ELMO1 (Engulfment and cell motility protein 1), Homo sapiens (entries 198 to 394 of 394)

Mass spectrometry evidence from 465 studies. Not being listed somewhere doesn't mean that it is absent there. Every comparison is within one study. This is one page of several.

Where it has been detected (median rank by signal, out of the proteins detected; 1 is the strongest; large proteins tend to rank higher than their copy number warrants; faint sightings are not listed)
• iPSC-derived astrocytes — rank 2600 of 6100 (2 studies, 2400 to 2800)
• cerebral cortex — rank 2500 of 5500 (4 studies, 1600 to 2800)
• SH-SY5Y cells — rank 2900 of 7500 (11 studies, middle half 2000 to 3900)
• oral squamous cell carcinoma — rank 2300 of 4600 (1 study)
• glioblastoma tumor — rank 1900 of 3100 (1 study)
• Hs 578T cells — rank 2600 of 5500 (1 study)
• adrenal gland — rank 2900 of 6900 (2 studies, 2100 to 3700)
• intestine — rank 1800 of 2600 (1 study)
• OCI-AML3 cells — rank 2500 of 5200 (2 studies, 2100 to 2900)
• occipital artery — rank 2300 of 4200 (1 study)
• kidney — rank 2200 of 3900 (3 studies, 740 to 3200)
• iPSC-derived neural cells — rank 3200 of 8300 (1 study)
• sonicate fluid — rank 1900 of 2700 (1 study)
• temporal artery — rank 2300 of 4200 (1 study)
• BT-549 cells — rank 2500 of 4800 (1 study)
• ovarian tumor — rank 3100 of 7300 (3 studies, 3000 to 3200)
• HPAC cells — rank 2900 of 6100 (1 study)
• synovial fibroblasts — rank 2900 of 6000 (1 study)
• liver — rank 2600 of 4900 (13 studies, middle half 2500 to 3000)
• U-87 MG cells — rank 2700 of 5200 (2 studies, 1700 to 3600)
• A549 cells — rank 3100 of 6900 (11 studies, middle half 2900 to 4300)
• tumor — rank 3000 of 6200 (1 study)
• mesenchymal stem cells — rank 3300 of 7500 (1 study)
• umbilical vein endothelial cells — rank 2900 of 5900 (3 studies, 2700 to 3000)
• liver sinusoidal endothelial cells — rank 3200 of 6800 (1 study)
• U251 cells — rank 2600 of 4500 (2 studies, 1800 to 3400)
• TT cells — rank 3500 of 8100 (1 study)
• LPS141 cells — rank 3200 of 6600 (1 study)
• bile duct — rank 2600 of 4600 (1 study)
• entorhinal cortex — rank 2700 of 4800 (1 study)
• SEM cells — rank 3600 of 8100 (1 study)
• placental villi (Homo sapiens with Zika virus) — rank 2200 of 3200 (1 study)
• colon — rank 2600 of 4400 (5 studies, 1400 to 3400)
• midbrain organoids — rank 3200 of 6300 (1 study)
• parietal cortex — rank 2400 of 3700 (1 study)
• metastatic pancreatic ductal adenocarcinoma tumor — rank 3400 of 7000 (1 study)
• K562 cells — rank 3600 of 7700 (3 studies, 2600 to 4600)
• A549-ACE2 cells — rank 3200 of 6000 (2 studies, 3100 to 3300)
• MDA-MB-231 cells — rank 3100 of 5700 (3 studies, 2900 to 6200)
• embryoid bodies — rank 3500 of 7200 (1 study)
• A549-ACE2 cells (Homo sapiens with Severe acute respiratory syndrome coronavirus 2) — rank 3200 of 6000 (2 studies)
• A549-ACE2 cells (Homo sapiens with Severe acute respiratory syndrome-related coronavirus) — rank 3100 of 5700 (1 study)
• iPSC-derived cardiomyocytes — rank 3800 of 8600 (2 studies, 3600 to 4100)
• bone marrow mesenchymal stromal cells — rank 3200 of 5800 (1 study)
• NLF cells — rank 2500 of 3600 (1 study)
• hESC-derived organoids — rank 3600 of 7200 (1 study)
• granulosa cells — rank 3200 of 5700 (1 study)
• liver metastasis — rank 3500 of 7000 (1 study)
• HFFF-TERT fibroblasts — rank 3200 of 5700 (1 study)
• HFFF-TERT fibroblasts (Homo sapiens with Vaccinia virus) — rank 3200 of 5800 (1 study)
• esophagus — rank 3400 of 5900 (2 studies, 2600 to 4100)
• glioblastoma cells — rank 3600 of 6800 (4 studies, 1300 to 6000)
• trophoblast stem cells — rank 3200 of 5200 (2 studies, 2300 to 4000)
• trophectoderm-like cells — rank 4100 of 8600 (1 study)
• carotid atherosclerotic plaque — rank 2900 of 4400 (1 study)
• foreskin fibroblasts — rank 3000 of 4800 (1 study)
• Merkel cell carcinoma xenograft tumor (Homo sapiens with Mus musculus) — rank 4600 of 11000 (1 study)
• urinary bladder — rank 3000 of 4600 (1 study)
• SK-N-BE(2) cells — rank 3600 of 6600 (2 studies)
• Mast97 cells — rank 4100 of 8700 (1 study)
• PC-3 cells — rank 3900 of 7500 (2 studies, 2900 to 4900)
• placenta barrier model — rank 3700 of 7000 (1 study)
• thoracic aorta — rank 3700 of 6800 (1 study)
• coronary artery endothelial cells — rank 3100 of 4700 (3 studies, 2000 to 3100)
• A549-hACE2 cells (Homo sapiens with Severe acute respiratory syndrome coronavirus 2) — rank 3700 of 6700 (1 study)
• DAOY cells — rank 3500 of 5900 (2 studies, 3100 to 3800)
• A549-hACE2 cells — rank 3700 of 6700 (1 study)
• astrocytes (Homo sapiens with Human immunodeficiency virus 1 with Severe acute respiratory syndrome coronavirus 2) — rank 3400 of 5600 (1 study)
• induced pluripotent stem cells — rank 4100 of 7800 (7 studies, 2600 to 4900)
• iPSC-derived neurons — rank 4200 of 8100 (3 studies, 3500 to 4300)
• brain microvascular endothelial cells — rank 3400 of 5300 (3 studies, 3100 to 4400)
• astrocytes (Homo sapiens with Severe acute respiratory syndrome coronavirus 2) — rank 3600 of 5600 (1 study)
• BT-474 cells — rank 3300 of 4800 (1 study)
• SK-N-BE(2) cells (Homo sapiens with Human alphaherpesvirus 3) — rank 3600 of 5600 (1 study)
• embryonic stem cells — rank 4600 of 9200 (2 studies, 3900 to 5400)
• lentoid bodies — rank 4500 of 8700 (1 study)
• kidney cortex — rank 3800 of 6200 (1 study)
• MAST109 cells — rank 4600 of 8700 (1 study)
• liver spheroids — rank 3800 of 5900 (1 study)
• craniopharyngioma — rank 3700 of 5300 (1 study)
• HT-1080 cells — rank 4700 of 8500 (2 studies, 3300 to 6000)
• iPSC-derived dopaminergic neurons — rank 4700 of 8800 (1 study)
• differentiated neural progenitor cells — rank 4000 of 5900 (1 study)
• fibroblasts — rank 4400 of 7000 (2 studies, 4200 to 4500)
• hippocampal graft (Homo sapiens with Mus musculus) — rank 4700 of 7600 (1 study)
• HEK293 cells — rank 5100 of 8900 (3 studies, 4200 to 7100)
• iPSC-derived cardiac cells — rank 4500 of 6800 (1 study)
• fibroblasts (Homo sapiens with Murine respirovirus) — rank 4600 of 7300 (1 study)
• HepG2 cells — rank 4600 of 7200 (2 studies, 4000 to 5200)
• A549 cells (Homo sapiens with Influenza A virus) — rank 5000 of 8600 (3 studies, 2700 to 6000)
• HEK293T cells — rank 4700 of 7500 (4 studies, 1200 to 5700)
• GAMG cells — rank 4500 of 6600 (1 study)
• transplanted colon organoids — rank 4600 of 6700 (1 study)
• pancreatic islets — rank 4800 of 6900 (1 study)
• VCaP cells — rank 4900 of 7100 (1 study)
• WM239A cells — rank 5000 of 7100 (1 study)
• neural stem cells — rank 5500 of 8400 (2 studies, 4100 to 6800)
• KYSE-270 cells — rank 5700 of 8300 (1 study)
• D283 Med cells — rank 6400 of 9600 (1 study)
• prostate cancer cells — rank 6600 of 9600 (1 study)

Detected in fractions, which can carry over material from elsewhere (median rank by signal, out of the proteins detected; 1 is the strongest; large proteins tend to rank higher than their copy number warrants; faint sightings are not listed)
• plasma cells, cell surface — rank 250 of 3500 (1 study)
• Jurkat cells, extracellular vesicles — rank 390 of 4100 (2 studies, 160 to 620)
• brain white matter, myelin — rank 440 of 4600 (1 study)
• KE-37 cells, centrosomes — rank 380 of 3000 (1 study)
• HL-60 cells, nucleus — rank 310 of 1900 (1 study)
• primary NK cells, extracellular vesicles — rank 400 of 1700 (1 study)
• neutrophils, cytosol — rank 440 of 1500 (1 study)
• KBM-7 cells, chromatin — rank 650 of 3200 (1 study)
• spinal cord, synaptoneurosomes — rank 970 of 5500 (1 study)
• MM.1S cells, cell surface — rank 740 of 2900 (1 study)
• MDS-L cells, nucleus — rank 700 of 2400 (1 study)
• metastatic melanoma tissue, extracellular vesicles — rank 1300 of 6000 (1 study)
• cerebral cortex, synaptoneurosomes — rank 1400 of 5400 (1 study)
• angular gyrus, sarkosyl-insoluble fraction — rank 2100 of 7500 (1 study)

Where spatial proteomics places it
• nucleus (UniProt gives cytoplasm and cell membrane) — NCI-H1975 cells, THP-1 cells
• ribosome and other large protein complexes — A549 cells
• ribosome and protein complexes — A549 cells

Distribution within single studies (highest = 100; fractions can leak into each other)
• haematopoietic and lymphoid cancer cell lines 100, liver cancer cell lines 23, skin cancer cell lines 22, kidney cancer cell lines 18, down to bone cancer cell lines 8
• SK-BR-3 cells 100, LCC2 cells 23, HCC1187 cells 19, BT-549 cells 19, down to MCF7 cells 16
• Kupffer cells 100, liver sinusoidal endothelial cells 6, hepatocytes 2
• embryoid bodies 100, induced pluripotent stem cells 77, foreskin fibroblasts 26
• embryoid bodies 100, embryonic stem cells 41, foreskin fibroblasts 32
• ME-1 cells 100, OCI-AML5 cells 81, KG-1 cells 76, PL-21 cells 74, down to OCI-AML3 cells 14
• A375 cells 100, SH-4 cells 14, RPMI-7951 cells 14, G-361 cells 13, down to SK-MEL-3 cells 6
• MOLT-13 cells 100, COG-LL-355h cells 79, BE-13 cells 78, MN-60 cells 76, down to SEM cells 28
• TT cells 100, KYSE-270 cells 22, COR-L24 cells 16, SU.86.86 cells 14
• Jurkat cells 100, SK-N-AS cells 20, HEK293T cells 8, CAL-33 cells 7
• stromal vascular fraction 100, white adipose tissue 35
• Jurkat cells 100, LPS141 cells 6, K562 cells 3
• HPAC cells 100, SW1990 cells 19
• Jurkat cells 100, HEK293 cells 2, A549 cells 1, U2OS cells 1, down to LNCaP cells 1
• NOMO-1 cells 100, MOLM-16 cells 74, K562 cells 9

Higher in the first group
• 10-week cortical organoids differentiated from human induced pluripotent stem cells vs human induced pluripotent stem cells (UCLiOO017-A-1 line) | cortical organoids (IDMA medium) vs undifferentiated iPSCs | quantified only in IDMA organoid (n=3)
• 10-week cortical organoids differentiated from human induced pluripotent stem cells vs human induced pluripotent stem cells (UCLiOO017-A-1 line) | cortical organoids (BrainPhys medium) vs undifferentiated iPSCs | quantified only in BrainPhys organoid (n=3)
• embryoid bodies differentiated from human HS980 embryonic stem cells vs human HS980 embryonic stem cells | embryoid body differentiation vs undifferentiated stem cells | 2.4× (n=3)
• H9 human embryonic stem cells differentiating into induced neurons by NGN2 induction | day 1 vs day 0 of neuronal differentiation | 1.6× (n=2)
• H9 human embryonic stem cells differentiating into induced neurons by NGN2 induction | day 2 vs day 0 of neuronal differentiation | 1.9× (n=2)
• H9 human embryonic stem cells differentiating into induced neurons by NGN2 induction | day 4 vs day 0 of neuronal differentiation | 1.9× (n=2)
• H9 human embryonic stem cells differentiating into induced neurons by NGN2 induction | day 6 vs day 0 of neuronal differentiation | 2.1× (n=2); this study has 2 more such comparisons
• human iPSC-derived cells carrying doxycycline-inducible NGN2, cultured feeder-free | day 14 of neuronal induction vs undifferentiated iPSCs | 1.6× (n=3)
• human KOLF2.1J iPSCs differentiated into neurons in culture | day 14 of neuronal differentiation vs undifferentiated iPSCs | 1.5× (n=5)
• human KOLF2.1J iPSCs differentiated into neurons in culture | day 21 of neuronal differentiation vs undifferentiated iPSCs | 1.6× (n=5)
• human KOLF2.1J iPSCs differentiated into neurons in culture | day 28 of neuronal differentiation vs undifferentiated iPSCs | 2× (n=5)
• human Ff-I01 iPSCs differentiated into hepatocyte-like cells in 2D culture | day 4 of differentiation vs day 0 iPSCs | 2.2× (n=2)
• human K029A melanoma cells | chronic BRAF-inhibitor resistant vs parental, both DMSO-treated | 25× (n=3)
• formalin-fixed paraffin-embedded liver tissue from patients with hepatocellular carcinoma | lymphocyte-rich hepatocellular carcinoma vs adjacent normal tissue | 4.8× (n=13)
• human MDA-MB-231 breast cancer cells | palbociclib (7 days) vs DMSO, in serum-containing medium | 1.4× (n=2)
• human OPM2 multiple myeloma cells | 3 nM carfilzomib (16 h) vs DMSO | 1.4× (n=3)
• human ReNcell neural stem cells differentiated into neurons | day 3 vs day 0 of neuronal induction, 2D culture | 1.6× (n=2)
• human ReNcell neural stem cells differentiated into neurons | day 8 vs day 0 of neuronal induction, 2D culture | 2.9× (n=2)
• human ReNcell neural stem cells differentiated into neurons | day 18 vs day 0 of neuronal induction, 2D culture | 2× (n=2)
• human ReNcell neural stem cells differentiated into neurons | day 3 vs day 0 of neuronal induction, 3D culture | 2× (n=2); this study has 2 more such comparisons
• sonicate fluid from arthroplasty components removed at revision surgery from people | periprosthetic joint infection vs non-infectious arthroplasty failure | 3.3× (n=24)
• human THP-1 monocytic cells | 40 nM bis-HTE-dd-cGAMP for 18 h vs untreated | 1.9× (n=4)
• human thymus tissue | type B3 thymoma vs type A thymoma | 2.2× (n=5)

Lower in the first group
• adrenal gland tissue from children | adrenocortical tumour vs normal adrenal tissue | 1.8× (n=32)
• primary B cells isolated from human peripheral blood and cultured | EBV infection (2 days) vs uninfected | 1.3× (n=3)
• primary B cells isolated from human peripheral blood and cultured | EBV infection (4 days) vs uninfected | 1.7× (n=3)
• primary B cells isolated from human peripheral blood and cultured | EBV infection (7 days) vs uninfected | 1.6× (n=3)
• primary B cells isolated from human peripheral blood and cultured | EBV infection (14 days) vs uninfected | 1.5× (n=3)
• primary B cells isolated from human peripheral blood and cultured | EBV infection (28 days) vs uninfected | 1.4× (n=3)
• colon tissue from colorectal cancer patients | colorectal cancer tumor vs adjacent normal tissue | 1.6× (n=45)
• FACS-sorted erythroid cells from in vitro differentiation of human CD34+ hematopoietic stem and progenitor cells | late basophilic stage vs proerythroblast/early basophilic stage | 1.7× (n=4)
• FACS-sorted erythroid cells from in vitro differentiation of human CD34+ hematopoietic stem and progenitor cells | polychromatophilic stage vs late basophilic stage | 1.8× (n=4)
• human HEK293T cells | miR-34a vs negative control siRNA | 1.3× (n=5)
• human HEK293T cells | abasic-modified miR-34a vs negative control siRNA | 1.3× (n=5)
• human iPSC-derived cardiomyocytes | day 60 vs day 5 of maturation, cTnC D65A mutant | quantified only in D65A day 5 (n=3)
• human induced pluripotent stem cells differentiated into keratinocytes in culture | day 17 of differentiation vs day 0 | 2.6× (n=5)
• lysosomes isolated by Lyso-IP from human K562 CRISPRi cells (total lysosomal extract) | ATP6V1E1 knockdown vs non-targeting control | 1.4× (n=3)
• liver tissue of patients with metastatic colorectal cancer vs colon tissue of patients with metastatic colorectal cancer | liver metastasis vs normal adjacent colon mucosa | 3.3× (n=4)
• WHO grade I meningioma tumour tissue from patients | formalin-fixed paraffin-embedded vs fresh frozen preservation | 1.8× (n=8)
• pancreatic cells differentiated in vitro from human embryonic stem cell line HUES8 | day 59 duct-like organoids vs day 13 pancreatic progenitors | 2.4× (n=3)
• human SH-SY5Y neuroblastoma cells | differentiated vs undifferentiated, wild type | 2.4× (n=3)
• human SH-SY5Y neuroblastoma cells | FT671 vs DMSO, undifferentiated | 2.1× (n=3)
• human SH-SY5Y neuroblastoma cells | retinoic acid in 10% FBS for 6 days vs undifferentiated | 2.5× (n=3)
• human SH-SY5Y neuroblastoma cells | retinoic acid in 3% FBS for 6 days vs undifferentiated | 2.5× (n=3)
• human SH-SY5Y neuroblastoma cells | differentiation for 10 days vs undifferentiated, wild type | quantified only in WT undifferentiated (n=3)
• in vitro stimulated primary human T cells | chronic vs acute stimulation at day 6 | 1.7× (n=3)
• PMA-differentiated human THP-1 macrophages vs human THP-1 cells | PMA-differentiated M0 macrophages vs undifferentiated THP-1 monocytes | 1.6× (n=3)

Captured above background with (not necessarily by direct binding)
• anti-MFN2 immunoprecipitations from human MShef11 embryonic stem cells vs anti-IgG control immunoprecipitations from human MShef11 embryonic stem cells | MFN2 pull-down vs IgG control pull-down, in wild-type cells | 2.7× (n=3)
• streptavidin pull-downs from human RAMOS cells labelled in cells with an alkyne probe | probe 12 pull-down vs DMSO | 2.8× (n=3)

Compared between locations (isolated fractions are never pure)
• archival FFPE triple-negative breast cancer tissue, laser-microdissected cellular neighborhoods | immune-enriched vs tumor-enriched cellular neighborhood | 5.6× higher (n=4)
• Homo sapiens CD4+ T cells | nucleus vs cytosol, resting cells | 1.7× lower (n=3)
• Homo sapiens CD4+ T cells | membrane/organelle fraction vs cytosol, resting cells | 2.1× lower (n=3)
• Homo sapiens | tumor cell regions vs cancer-associated fibroblast regions | 2× lower (n=3)
• extracellular vesicles from conditioned medium of human Jurkat cells | 30,000 g pellet vs 10,000 g pellet | 1.6× higher (n=3)
• extracellular vesicles from conditioned medium of human Jurkat cells | 100,000 g pellet vs 10,000 g pellet | 1.8× higher (n=3)
• sorted cells of the IDH1-mutant astrocytoma-derived line LGG275 after growth factor withdrawal | CD44-negative GLAST-negative oligodendrocyte-like cells vs CD44-positive GLAST-positive astrocyte-like cells | quantified only in oligodendrocyte-like (n=3)
• Homo sapiens | low-density vs normal-density neutrophils, both after surgery | 2.2× lower (n=4)
• Homo sapiens | whole adipose tissue vs stromal vascular fraction | 2.8× lower (n=7)
• laser-microdissected formalin-fixed post-mortem human brain tissue | white matter vs cortex in control brain | 2.3× higher (n=3)

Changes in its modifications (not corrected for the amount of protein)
• S341 phosphorylation (Q92556): human BL-2 Burkitt lymphoma cells | 30 min anti-IgM stimulation vs unstimulated, both with DMSO solvent | 2.1× higher (n=2)
• S342 phosphorylation (Q92556): human BL-2 Burkitt lymphoma cells | 30 min anti-IgM stimulation vs unstimulated, both with DMSO solvent | 1.7× higher (n=2)
• S344 phosphorylation (Q92556): human D425 medulloblastoma cells | Prostetin (250 nM, 1 h) vs DMSO, both stimulated with bFGF | 1.8× lower (n=3)
• S344 phosphorylation (Q92556): human skin-derived mast cells cultured from skin | SCF (30 min) vs untreated | 3.2× lower (n=3)
• S344 phosphorylation (Q92556): human skin-derived mast cells cultured from foreskin tissue | SCF (30 min) vs untreated | 3.2× lower (n=3)
• S344 phosphorylation (Q92556): human U251 glioblastoma cells | 10 µM ALGERNON (72 h) vs untreated | 1.9× lower (n=4)